Saccharomyces cerevisiae RPL5, Large ribosomal subunit protein uL18

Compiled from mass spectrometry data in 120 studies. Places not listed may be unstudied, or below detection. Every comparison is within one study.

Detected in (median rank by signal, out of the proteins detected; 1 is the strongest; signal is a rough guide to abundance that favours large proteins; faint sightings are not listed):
cultured cells; #85 of 2600 (97 studies, middle half 57 to 130)
colonies; #120 of 2500 (1 study)
meiotic cells; #130 of 2600 (1 study)
yeast bread (Triticum aestivum with Saccharomyces cerevisiae); #390 of 1400 (1 study)

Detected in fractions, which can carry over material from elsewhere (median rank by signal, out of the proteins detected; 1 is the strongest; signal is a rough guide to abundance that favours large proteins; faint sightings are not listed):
cultured cells, ribosomes; #4 of 1900 (1 study)
cultured cells, crude membranes; #24 of 3500 (1 study)
cultured cells, 24,000 g pellet; #30 of 3400 (1 study)
cultured cells, 6,000 g pellet; #35 of 4000 (1 study)
cultured cells, 12,000 g pellet; #35 of 3600 (1 study)
cultured cells, monosome fraction F1; #20 of 1000 (1 study)
cultured cells, size-exclusion fraction 6 (high molecular weight); #18 of 580 (1 study)
cultured cells, soluble fraction; #36 of 2200 (4 studies, 24 to 85)
cultured cells, 78,000 g pellet; #41 of 2800 (1 study)
cultured cells, size-exclusion fraction 5 (high molecular weight); #20 of 610 (1 study)
cultured cells, 1,000 g pellet; #52 of 3900 (1 study)
cultured cells, polysome fraction F4; #28 of 810 (1 study)
cultured cells, polysome fraction F2 (disomes); #31 of 920 (1 study)
cultured cells, cytosol; #55 of 2600 (1 study)
cultured cells, 3,000 g pellet; #72 of 3900 (1 study)
cultured cells, polysome fraction F3; #34 of 840 (1 study)
cultured cells, heavy polysome fraction F5; #38 of 680 (1 study)
cultured cells, pellet fraction (high molecular weight complexes); #43 of 830 (1 study)
cultured cells, chromatin; #110 of 4300 (2 studies, 75 to 140)
cultured cells, insoluble fraction; #94 of 3000 (2 studies, 82 to 110)
cultured cells, vacuoles; #94 of 2000 (2 studies, 91 to 98)
cultured cells, carbonate-washed membranes; #120 of 2900 (1 study)
cultured cells, nucleus; #150 of 3400 (2 studies, 120 to 190)
cultured cells, mitochondria; #190 of 3000 (3 studies, 77 to 420)

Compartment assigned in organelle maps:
ribosome; yeast cells

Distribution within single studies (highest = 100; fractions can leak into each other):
fractions of cultured cells: crude membranes 100, carbonate-washed membranes 46, whole 43, ER membranes, Rtn1 immunoisolation 26
fractions of cultured cells: 100 kDa filter retentate 100, 30 kDa filter retentate 5, 50 kDa filter retentate 4
fractions of cultured cells: 78,000 g pellet 100, 24,000 g pellet 43, cytosol 30, 12,000 g pellet 28, down to 3,000 g pellet 19

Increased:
Saccharomyces cerevisiae bioethanol strain Ethanol Red grown in anaerobic glucose-limited chemostats | 12 °C vs 30 °C | 2.2× (n=3)
chromatin fraction of alpha-factor G1-arrested Saccharomyces cerevisiae cells | Zeocin vs untreated, in wild-type cells | 1.3× (n=3)
Saccharomyces cerevisiae cells | 37 °C for 60 min vs 25 °C, wild type | 2.1× (n=3)
sucrose gradient fractions of formaldehyde-crosslinked cytoplasmic extracts from Saccharomyces cerevisiae BY4741 cells | 0.45 mM H2O2 (15 min) vs untreated, monosome fraction | 5.7× (n=4)
sucrose gradient fractions of formaldehyde-crosslinked cytoplasmic extracts from Saccharomyces cerevisiae BY4741 cells | 10 mM 3-AT (15 min) vs untreated, monosome fraction | 6.7× (n=4)
Saccharomyces cerevisiae cells | 2 h recovery vs YPE growth, wild type | 1.6× (n=3)

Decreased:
wild-type Saccharomyces cerevisiae cells grown in SCD medium | tunicamycin (4 h) vs untreated | 1.9× (n=4)
wild-type Saccharomyces cerevisiae cells grown in SCD medium | tunicamycin (4 h) vs untreated, in rpn4 deletion cells | 1.6× (n=4)
soluble fraction of Saccharomyces cerevisiae cultures | 42 °C for 30 min then recovery at 25 °C vs 25 °C | 1.8× (n=3)
whole-cell homogenate of Saccharomyces cerevisiae (strain SSY122) cells grown in SCD medium | 2 ug/ml tunicamycin (3 h) vs untreated | 1.8× (n=3)
Saccharomyces cerevisiae cells | ethanol vs glucose as carbon source, wild type | 2× (n=4)

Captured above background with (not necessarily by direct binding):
TAP-tag purifications from Saccharomyces cerevisiae cells vs total protein extract of Saccharomyces cerevisiae cells | Lsm1-TAP pull-down vs total extract | 3.8× (n=3)
anti-Myc pull-downs from Saccharomyces cerevisiae cells | Myc-tagged wild-type Stm1 pull-down vs control pull-down | 30× (n=3)
anti-Myc pull-downs from Saccharomyces cerevisiae cells | Myc-tagged N-terminal deletion Stm1 pull-down vs control pull-down | 22× (n=3)
anti-c-Myc pull-downs from Saccharomyces cerevisiae cells treated with cycloheximide | Stm1 pull-down vs GFP control pull-down | 32× (n=3)
anti-c-Myc pull-downs from Saccharomyces cerevisiae cells treated with cycloheximide | Stm1 deltaIDR pull-down vs GFP control pull-down | 27× (n=3)
TAP pull-downs from Saccharomyces cerevisiae BY4741 cells grown in YPD | Prp43-TAP pull-down vs untagged control pull-down | 4.6× (n=4)

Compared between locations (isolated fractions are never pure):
high-speed sedimentation fractions of cross-linked lysate of Saccharomyces cerevisiae cells expressing Myc-tagged Tpk3 | pellet vs supernatant fraction, unstressed | 1.6× lower (n=3)
Saccharomyces cerevisiae cells expressing Elo3 bait grown in SCD complete medium | Elo3-isolated ER membranes vs whole cell lysate | 8.8× lower (n=3)
Saccharomyces cerevisiae cells expressing Rtn1 bait grown in SCD complete medium | Rtn1-isolated ER membranes vs whole cell lysate | 6.9× lower (n=3)

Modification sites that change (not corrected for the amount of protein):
S176 phosphorylation (P26321): Saccharomyces cerevisiae BY4741 cells | starvation vs exponential growth | 1.9× lower (n=2)
T256 phosphorylation (P26321): Saccharomyces cerevisiae wild-type cells grown in synthetic dextrose complete medium | nitrogen starvation vs exponential growth, wild type | 1.7× higher (n=6)